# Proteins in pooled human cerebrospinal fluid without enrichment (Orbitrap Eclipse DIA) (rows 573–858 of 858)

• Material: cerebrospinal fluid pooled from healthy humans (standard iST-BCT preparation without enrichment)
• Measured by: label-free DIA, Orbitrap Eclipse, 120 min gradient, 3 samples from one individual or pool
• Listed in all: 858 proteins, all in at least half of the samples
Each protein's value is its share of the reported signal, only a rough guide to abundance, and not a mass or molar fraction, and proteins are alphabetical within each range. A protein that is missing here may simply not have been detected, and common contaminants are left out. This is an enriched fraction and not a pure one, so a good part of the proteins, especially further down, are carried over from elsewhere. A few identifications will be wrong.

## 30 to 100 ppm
ADAM9 (Disintegrin and metalloproteinase domain-containing protein 9): annotated in: cell membrane and secreted; APOM (Apolipoprotein M): annotated in: secreted; ATRN (Attractin): annotated in: cell membrane and secreted; CA10 (Carbonic anhydrase-related protein 10); CAMK2G (Calcium/calmodulin-dependent protein kinase type II subunit gamma): annotated in: sarcoplasmic reticulum membrane; CDH7 (Cadherin-7): annotated in: cell membrane; CHRD (Chordin): annotated in: secreted; CLSTN2 (Calsyntenin-2): annotated in: postsynaptic cell membrane and endoplasmic reticulum; DSG2 (Desmoglein-2): annotated in: cell membrane and cell junction; EFEMP2 (EGF-containing fibulin-like extracellular matrix protein 2): annotated in: secreted and extracellular space; FKBP1A (Peptidyl-prolyl cis-trans isomerase FKBP1A): annotated in: cytoplasm and cytosol; GALNT2 (Polypeptide N-acetylgalactosaminyltransferase 2): annotated in: Golgi and secreted; GDI2 (Rab GDP dissociation inhibitor beta): annotated in: cytoplasm and membrane; HPRT1 (Hypoxanthine-guanine phosphoribosyltransferase): annotated in: cytoplasm; IGHV1-2 (Immunoglobulin heavy variable 1-2): annotated in: secreted and cell membrane; ISLR2 (Immunoglobulin superfamily containing leucine-rich repeat protein 2): annotated in: cell membrane; ITM2C (Integral membrane protein 2C): annotated in: lysosome and cell membrane; KLK11 (Kallikrein-11): annotated in: secreted and Golgi; KRT19 (Keratin, type I cytoskeletal 19); MDH2 (Malate dehydrogenase, mitochondrial): annotated in: mitochondrion; MMP24 (Matrix metalloproteinase-24): annotated in: cell membrane and Golgi.
PRG4 (Proteoglycan 4): annotated in: secreted; PROC (Vitamin K-dependent protein C): annotated in: secreted and Golgi; PTPRJ (Receptor-type tyrosine-protein phosphatase eta): annotated in: cell membrane and cell projection; SERPINE2 (Glia-derived nexin): annotated in: secreted and extracellular space; SIL1 (Nucleotide exchange factor SIL1): annotated in: endoplasmic reticulum; SPOCK2 (Testican-2): annotated in: secreted and extracellular space.

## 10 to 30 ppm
ABI3BP (Target of Nesh-SH3): annotated in: secreted; ACE (Angiotensin-converting enzyme): annotated in: cell membrane and cytoplasm; ACYP2 (Acylphosphatase-2); ADAM17 (Disintegrin and metalloproteinase domain-containing protein 17): annotated in: cell membrane; ADAMDEC1 (ADAM DEC1): annotated in: secreted; ADAMTS2 (A disintegrin and metalloproteinase with thrombospondin motifs 2): annotated in: secreted and extracellular space; ADAMTS8 (A disintegrin and metalloproteinase with thrombospondin motifs 8): annotated in: secreted and extracellular space; ADGRB2 (Adhesion G protein-coupled receptor B2): annotated in: cell membrane and secreted.
ADGRB3 (Adhesion G protein-coupled receptor B3): annotated in: cell membrane; ADGRG1 (Adhesion G-protein coupled receptor G1): annotated in: cell membrane and secreted; ADGRL1 (Adhesion G protein-coupled receptor L1): annotated in: cell membrane and cell projection; ALDH1A1 (Aldehyde dehydrogenase 1A1): annotated in: cytoplasm and cytosol; AMY2B (Alpha-amylase 2B): annotated in: secreted; ANPEP (Aminopeptidase N): annotated in: cell membrane; ANTXR1 (Anthrax toxin receptor 1): annotated in: cell membrane and cell projection; ANXA1 (Annexin A1): annotated in: nucleus and cytoplasm.
ANXA5 (Annexin A5); APMAP (Adipocyte plasma membrane-associated protein): annotated in: membrane; ARHGDIA (Rho GDP-dissociation inhibitor 1): annotated in: cytoplasm; ATP1A1 (Sodium/potassium-transporting ATPase subunit alpha-1): annotated in: cell membrane and basolateral cell membrane; AXL (Tyrosine-protein kinase receptor UFO): annotated in: cell membrane; B4GALT1 (Beta-1,4-galactosyltransferase 1): annotated in: Golgi and cell membrane; BMP1 (Bone morphogenetic protein 1): annotated in: Golgi and secreted; C1QA (Complement C1q subcomponent subunit A): annotated in: secreted and cell surface.
C1QTNF4 (Complement C1q tumor necrosis factor-related protein 4): annotated in: secreted; C8B (Complement component C8 beta chain): annotated in: secreted and target cell membrane; CA1 (Carbonic anhydrase 1): annotated in: cytoplasm; CA11 (Carbonic anhydrase-related protein 11): annotated in: secreted; CACNA2D2 (Voltage-dependent calcium channel subunit alpha-2/delta-2): annotated in: membrane; CADM2 (Cell adhesion molecule 2): annotated in: cell membrane and synapse; CALY (Neuron-specific vesicular protein calcyon): annotated in: cytoplasmic vesicle membrane and cell membrane; CAMK2B (Calcium/calmodulin-dependent protein kinase type II subunit beta): annotated in: cytoplasm and cytoskeleton.
CANX (Calnexin): annotated in: endoplasmic reticulum and mitochondrion; CAP1 (Adenylyl cyclase-associated protein 1): annotated in: cell membrane; CAT (Catalase): annotated in: peroxisome; CD200 (OX-2 membrane glycoprotein): annotated in: cell membrane; CD248 (Endosialin): annotated in: membrane; CD59 (CD59 glycoprotein): annotated in: cell membrane and secreted; CDH20 (Cadherin-20): annotated in: cell membrane; CEL (Bile salt-activated lipase): annotated in: secreted.
CELSR2 (Cadherin EGF LAG seven-pass G-type receptor 2): annotated in: cell membrane; CHAD (Chondroadherin): annotated in: secreted and extracellular space; CHI3L2 (Chitinase-3-like protein 2): annotated in: secreted; CHST10 (Carbohydrate sulfotransferase 10): annotated in: Golgi; CKB (Creatine kinase B-type): annotated in: cytoplasm and cytosol; COLEC11 (Collectin-11): annotated in: secreted; CORO1A (Coronin-1A): annotated in: cytoplasm and cytoskeleton; COX16 (Cytochrome c oxidase assembly protein COX16 homolog, mitochondrial): annotated in: mitochondrion.
CPXM2 (Inactive carboxypeptidase-like protein X2): annotated in: secreted; CRP (C-reactive protein): annotated in: secreted; CRYM (Ketimine reductase mu-crystallin): annotated in: cytoplasm; CSF2RA (Granulocyte-macrophage colony-stimulating factor receptor subunit alpha): annotated in: cell membrane and secreted; CSPG4 (Chondroitin sulfate proteoglycan 4): annotated in: cell membrane and apical cell membrane; CSRP1 (Cysteine and glycine-rich protein 1): annotated in: nucleus; CST6 (Cystatin-M): annotated in: secreted; CTHRC1 (Collagen triple helix repeat-containing protein 1): annotated in: secreted and extracellular space.
CYCS (Cytochrome c): annotated in: mitochondrion; DGCR2 (Integral membrane protein DGCR2/IDD): annotated in: membrane; DLD (Dihydrolipoyl dehydrogenase, mitochondrial): annotated in: mitochondrion and nucleus; DMKN (Dermokine): annotated in: secreted; DRAXIN (Draxin): annotated in: secreted; DSP (Desmoplakin): annotated in: cell junction and desmosome; ECRG4 (Augurin): annotated in: secreted and cytoplasm; EEF1A1/EEF1A2/EEF1A1P5 (Elongation factor 1-alpha 1): annotated in: cytoplasm and nucleus.
EMILIN1 (EMILIN-1): annotated in: secreted and extracellular space; EMILIN2 (EMILIN-2): annotated in: secreted and extracellular space; EPHA7 (Ephrin type-A receptor 7): annotated in: cell membrane; ERBB4 (Receptor tyrosine-protein kinase erbB-4): annotated in: cell membrane and nucleus; FAH (Fumarylacetoacetase); FAIM2 (Protein lifeguard 2): annotated in: cell membrane and membrane raft; FAM171A1 (Protein FAM171A1): annotated in: cell membrane; FAM20B (Glycosaminoglycan xylosylkinase): annotated in: Golgi.
FAT1 (Protocadherin Fat 1): annotated in: cell membrane and nucleus; FBLN5 (Fibulin-5): annotated in: secreted and extracellular space; FBN1 (Fibrillin-1): annotated in: secreted and extracellular space; FKBP2 (Peptidyl-prolyl cis-trans isomerase FKBP2): annotated in: endoplasmic reticulum; FLNA (Filamin-A): annotated in: cytoplasm and cell cortex; FLNC (Filamin-C): annotated in: cytoplasm and membrane; GAA (Lysosomal alpha-glucosidase): annotated in: lysosome; GALNS (N-acetylgalactosamine-6-sulfatase): annotated in: lysosome.
GALNT1 (Polypeptide N-acetylgalactosaminyltransferase 1): annotated in: Golgi and secreted; GALNT13 (Polypeptide N-acetylgalactosaminyltransferase 13): annotated in: Golgi; GALNT18 (Polypeptide N-acetylgalactosaminyltransferase 18): annotated in: Golgi; GALNT7 (N-acetylgalactosaminyltransferase 7): annotated in: Golgi; GAP43 (Neuromodulin): annotated in: cell membrane and cell projection; GASK1A (Golgi-associated kinase 1A): annotated in: secreted and endoplasmic reticulum; GASK1B (Golgi-associated kinase 1B): annotated in: Golgi; GFRA2 (GDNF family receptor alpha-2): annotated in: cell membrane.
GGCT (Gamma-glutamylcyclotransferase); GINM1 (Glycoprotein integral membrane protein 1): annotated in: membrane; GLDN (Gliomedin): annotated in: cell membrane and cell projection; GNS (N-acetylglucosamine-6-sulfatase): annotated in: lysosome; GOLIM4 (Golgi integral membrane protein 4): annotated in: Golgi and endosome membrane; GOT2 (Aspartate aminotransferase, mitochondrial): annotated in: mitochondrion and cell membrane; GPI (Glucose-6-phosphate isomerase): annotated in: cytoplasm and secreted; HABP2 (Factor VII-activating protease): annotated in: secreted.
HBD (Hemoglobin subunit delta); HLA-A (HLA class I histocompatibility antigen, A alpha chain): annotated in: cell membrane and endoplasmic reticulum; IGFALS (Insulin-like growth factor-binding protein complex acid labile subunit): annotated in: secreted and extracellular space; IGHV4-34 (Immunoglobulin heavy variable 4-34): annotated in: secreted and cell membrane; IGKV2D-24/IGKV2-24 (Probable non-functional immunoglobulin kappa variable 2D-24): annotated in: secreted and cell membrane; IGSF1 (Immunoglobulin superfamily member 1): annotated in: membrane and secreted; ITIH3 (Inter-alpha-trypsin inhibitor heavy chain H3): annotated in: secreted; JAM2 (Junctional adhesion molecule B): annotated in: cell membrane and cell junction.
JAM3 (Junctional adhesion molecule C): annotated in: cell membrane and cell junction; KIAA0319 (Dyslexia-associated protein KIAA0319): annotated in: cell membrane and early endosome membrane; LAMA4 (Laminin subunit alpha-4): annotated in: secreted and extracellular space; LAMB2 (Laminin subunit beta-2): annotated in: secreted and extracellular space; LBP (Lipopolysaccharide-binding protein): annotated in: secreted and cytoplasmic granule membrane; LCP1 (Plastin-2): annotated in: cytoplasm and cytoskeleton; LRRTM2 (Leucine-rich repeat transmembrane neuronal protein 2): annotated in: cell membrane and postsynaptic cell membrane; MAN2A1 (Alpha-mannosidase 2): annotated in: Golgi.
MAN2B1 (Lysosomal alpha-mannosidase): annotated in: lysosome; MATN2 (Matrilin-2): annotated in: secreted; MDGA1 (MAM domain-containing glycosylphosphatidylinositol anchor protein 1): annotated in: cell membrane; MDGA2 (MAM domain-containing glycosylphosphatidylinositol anchor protein 2): annotated in: cell membrane; METRNL (Meteorin-like protein): annotated in: secreted; MIA3 (Transport and Golgi organization protein 1 homolog): annotated in: endoplasmic reticulum; MUC5B (Mucin-5B): annotated in: secreted; MYOC (Myocilin): annotated in: secreted and Golgi.
NENF (Neudesin): annotated in: secreted and extracellular space; NRP2 (Neuropilin-2): annotated in: membrane and secreted; NSF (Vesicle-fusing ATPase): annotated in: cytoplasm; NUCB2 (Nucleobindin-2): annotated in: Golgi and membrane; OLFML2B (Olfactomedin-like protein 2B): annotated in: secreted; OLFML3 (Olfactomedin-like protein 3): annotated in: secreted; P0DOX3 (Immunoglobulin delta heavy chain): annotated in: secreted and cell membrane; P4HB (Protein disulfide-isomerase): annotated in: endoplasmic reticulum and melanosome.
PALM (Paralemmin-1): annotated in: cell membrane and cell projection; PAPLN (Papilin): annotated in: secreted; PCDH17 (Protocadherin-17): annotated in: cell membrane; PCDH8 (Protocadherin-8): annotated in: cell membrane and cell projection; PCDHGC3 (Protocadherin gamma-C3): annotated in: cell membrane; PCSK1 (Neuroendocrine convertase 1): annotated in: cytoplasmic vesicle and secretory vesicle; PCSK2 (Neuroendocrine convertase 2): annotated in: cytoplasmic vesicle and secretory vesicle; PDIA4 (Protein disulfide-isomerase A4): annotated in: endoplasmic reticulum and melanosome.
PDIA6 (Protein disulfide-isomerase A6): annotated in: endoplasmic reticulum and cell membrane; PGK2 (Phosphoglycerate kinase 2): annotated in: cytoplasm; PILRA (Paired immunoglobulin-like type 2 receptor alpha): annotated in: cell membrane and secreted; PITHD1 (PITH domain-containing protein 1): annotated in: cytoplasm; PLA2G15 (Lysosomal phospholipase A and acyltransferase): annotated in: lysosome and secreted; PLOD3 (Multifunctional procollagen lysine hydroxylase and glycosyltransferase LH3): annotated in: rough endoplasmic reticulum and endoplasmic reticulum; PPP5C (Serine/threonine-protein phosphatase 5): annotated in: nucleus and cytoplasm; PPT1 (Palmitoyl-protein thioesterase 1): annotated in: lysosome and secreted.
PRDX6 (Peroxiredoxin-6): annotated in: cytoplasm and lysosome; PSAT1 (Phosphoserine aminotransferase); PSMB1 (Proteasome subunit beta type-1): annotated in: cytoplasm and nucleus; PTK7 (Inactive tyrosine-protein kinase 7): annotated in: membrane and cell junction; PTPRK (Receptor-type tyrosine-protein phosphatase kappa): annotated in: cell junction and adherens junction; PTPRR (Receptor-type tyrosine-protein phosphatase R): annotated in: secreted and cell membrane; QPCT (Glutaminyl-peptide cyclotransferase): annotated in: secreted; QSOX2 (Sulfhydryl oxidase 2): annotated in: membrane and secreted.
RAB15 (Ras-related protein Rab-15): annotated in: cell membrane; RAB1A/RAB1C/RAB1B (Ras-related protein Rab-1A): annotated in: Golgi and endoplasmic reticulum; RTN4RL1 (Reticulon-4 receptor-like 1): annotated in: cell membrane and membrane raft; S100A1 (Protein S100-A1): annotated in: cytoplasm and sarcoplasmic reticulum; S100A11 (Protein S100-A11): annotated in: cytoplasm and nucleus; SEMA3B (Semaphorin-3B): annotated in: secreted and endoplasmic reticulum; SEMA6B (Semaphorin-6B): annotated in: cell membrane; SERPINB1 (Leukocyte elastase inhibitor): annotated in: secreted and cytoplasm.
SFTPD (Pulmonary surfactant-associated protein D): annotated in: secreted and extracellular space; SLC12A5 (Solute carrier family 12 member 5): annotated in: cell membrane and cell projection; SLC38A10 (Solute carrier family 38 member 10): annotated in: membrane; SORCS1 (VPS10 domain-containing receptor SorCS1): annotated in: membrane; SPOCK1 (Testican-1): annotated in: secreted and extracellular space; ST3GAL6 (Type 2 lactosamine alpha-2,3-sialyltransferase): annotated in: Golgi; STMN2 (Stathmin-2): annotated in: cytoplasm and perinuclear region; STMN3 (Stathmin-3): annotated in: Golgi and cell projection.
SULF2 (Extracellular sulfatase Sulf-2): annotated in: endoplasmic reticulum and Golgi; TBCA (Tubulin-specific chaperone A): annotated in: cytoplasm and cytoskeleton; TFRC (Transferrin receptor protein 1): annotated in: cell membrane and melanosome; TMEM132B (Transmembrane protein 132B): annotated in: membrane; TMEM132C (Transmembrane protein 132C): annotated in: membrane; TMEM132E (Transmembrane protein 132E): annotated in: membrane; TPPP3 (Tubulin polymerization-promoting protein family member 3): annotated in: cytoplasm and cytoskeleton; TRHDE (Thyrotropin-releasing hormone-degrading ectoenzyme): annotated in: membrane.
UBE2N/UBE2NL (Ubiquitin-conjugating enzyme E2 N): annotated in: nucleus and cytoplasm; UBE2V1 (Ubiquitin-conjugating enzyme E2 variant 1): annotated in: nucleus; UBE2V2 (Ubiquitin-conjugating enzyme E2 variant 2); UNC5C (Netrin receptor UNC5C): annotated in: cell membrane and cell surface; VCL (Vinculin): annotated in: cell membrane and cell junction; VLDLR (Very low-density lipoprotein receptor): annotated in: cell membrane and membrane; VSTM2B (V-set and transmembrane domain-containing protein 2B): annotated in: membrane; WDR1 (WD repeat-containing protein 1): annotated in: cytoplasm and cytoskeleton.
XYLT1 (Xylosyltransferase 1): annotated in: Golgi and secreted; YWHAH (14-3-3 protein eta).

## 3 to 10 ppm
ABHD14B (Putative protein-lysine deacylase ABHD14B): annotated in: cytoplasm and nucleus; ACTN4/ACTN1 (Alpha-actinin-4): annotated in: nucleus and cytoplasm; ANG (Angiogenin): annotated in: secreted and nucleus; ATF6B (Cyclic AMP-dependent transcription factor ATF-6 beta): annotated in: endoplasmic reticulum and nucleus; ATP5F1A (ATP synthase F(1) complex subunit alpha, mitochondrial): annotated in: mitochondrion and cell membrane; C1QL3/C1QL2 (Complement C1q-like protein 3): annotated in: secreted; C4BPA (C4b-binding protein alpha chain): annotated in: secreted; CAPG (Macrophage-capping protein): annotated in: nucleus and cytoplasm; CBR1 (Carbonyl reductase [NADPH] 1): annotated in: cytoplasm; CEMIP (Cell migration-inducing and hyaluronan-binding protein): annotated in: nucleus and cytoplasm; CHST1 (Carbohydrate sulfotransferase 1): annotated in: Golgi; CHST15 (Carbohydrate sulfotransferase 15): annotated in: Golgi; COL21A1 (Collagen alpha-1(XXI) chain): annotated in: secreted and extracellular space; CPN1 (Carboxypeptidase N catalytic chain): annotated in: secreted and extracellular space; CTSA (Lysosomal protective protein): annotated in: lysosome; CTSO (Cathepsin O): annotated in: lysosome; DNAJC3 (DnaJ homolog subfamily C member 3): annotated in: endoplasmic reticulum; DPYSL2 (Dihydropyrimidinase-related protein 2): annotated in: cytoplasm and cytosol; ENPP4 (Bis(5'-adenosyl)-triphosphatase ENPP4): annotated in: cell membrane; EPHA6 (Ephrin type-A receptor 6): annotated in: membrane; FABP5 (Fatty acid-binding protein 5): annotated in: cytoplasm and nucleus; FBLN7 (Fibulin-7): annotated in: secreted and extracellular space; FRRS1L (DOMON domain-containing protein FRRS1L): annotated in: cell membrane and synapse; GALNT6 (Polypeptide N-acetylgalactosaminyltransferase 6): annotated in: Golgi.
GANAB (Neutral alpha-glucosidase AB): annotated in: endoplasmic reticulum and Golgi; GBA1 (Lysosomal acid glucosylceramidase): annotated in: lysosome; GLA (Alpha-galactosidase A): annotated in: lysosome; GRIA2 (Glutamate receptor 2): annotated in: cell membrane and postsynaptic cell membrane; GSS (Glutathione synthetase); GUSB (Beta-glucuronidase): annotated in: lysosome; H2AC4/H2AC11/H2AC7/… (Histone H2A type 1-B/E): annotated in: nucleus and chromosome; HAGH (Hydroxyacylglutathione hydrolase, mitochondrial): annotated in: mitochondrion and cytoplasm; IGF2R (Cation-independent mannose-6-phosphate receptor): annotated in: Golgi and endosome membrane; IGHV1-69 (Immunoglobulin heavy variable 1-69): annotated in: secreted and cell membrane; ITGB1 (Integrin beta-1): annotated in: cell membrane and cell projection; LAMC3 (Laminin subunit gamma-3): annotated in: secreted and extracellular space; LASP1 (LIM and SH3 domain protein 1): annotated in: cytoplasm and cell cortex; MAMDC2 (MAM domain-containing protein 2): annotated in: secreted and extracellular space; MAP4 (Microtubule-associated protein 4): annotated in: cytoplasm and cytoskeleton; MERTK (Tyrosine-protein kinase Mer): annotated in: cell membrane; NOMO3/NOMO1/NOMO2 (BOS complex subunit NOMO3): annotated in: endoplasmic reticulum; NUDC (Nuclear migration protein nudC): annotated in: cytoplasm and cytoskeleton; PCDHGB7 (Protocadherin gamma-B7): annotated in: cell membrane; PDGFD (Platelet-derived growth factor D): annotated in: secreted; PLXND1 (Plexin-D1): annotated in: cell membrane and cell projection; PRDX3 (Thioredoxin-dependent peroxide reductase, mitochondrial): annotated in: mitochondrion and cytoplasm; PSMA2 (Proteasome subunit alpha type-2): annotated in: cytoplasm and nucleus; PTPRT (Receptor-type tyrosine-protein phosphatase T): annotated in: membrane.
RAB7A (Ras-related protein Rab-7a): annotated in: cytoplasmic vesicle and phagosome membrane; RBP3 (Retinol-binding protein 3): annotated in: secreted and extracellular space; RGMA (Repulsive guidance molecule A): annotated in: cell membrane; RMDN3 (Regulator of microtubule dynamics protein 3): annotated in: mitochondrion and cytoplasm; RNH1 (Ribonuclease inhibitor): annotated in: cytoplasm and nucleus; ROBO2 (Roundabout homolog 2): annotated in: membrane; SCPEP1 (Retinoid-inducible serine carboxypeptidase): annotated in: secreted; SEMA3F (Semaphorin-3F): annotated in: secreted; SEMA6A (Semaphorin-6A): annotated in: cell membrane; SMOC1 (SPARC-related modular calcium-binding protein 1): annotated in: secreted and extracellular space; SMPDL3B (Acid sphingomyelinase-like phosphodiesterase 3b): annotated in: secreted and cell membrane; ST8SIA5 (Alpha-2,8-sialyltransferase 8E): annotated in: Golgi; STX7 (Syntaxin-7): annotated in: early endosome membrane; SUMF2 (Inactive C-alpha-formylglycine-generating enzyme 2): annotated in: endoplasmic reticulum; TAGLN3 (Transgelin-3); THBS4 (Thrombospondin-4): annotated in: endoplasmic reticulum and sarcoplasmic reticulum; TNC (Tenascin): annotated in: secreted and extracellular space; TRH (Pro-thyrotropin-releasing hormone): annotated in: secreted; TXNDC5 (Thioredoxin domain-containing protein 5): annotated in: endoplasmic reticulum; ULBP2 (UL16-binding protein 2): annotated in: cell membrane and endoplasmic reticulum; XXYLT1 (Xyloside xylosyltransferase 1): annotated in: endoplasmic reticulum; ZP2 (Zona pellucida sperm-binding protein 2): annotated in: zona pellucida and cell membrane.

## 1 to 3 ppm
ESAM (Endothelial cell-selective adhesion molecule): annotated in: cell junction and adherens junction; HSPD1 (60 kDa heat shock protein, mitochondrial): annotated in: mitochondrion; MATN3 (Matrilin-3): annotated in: secreted.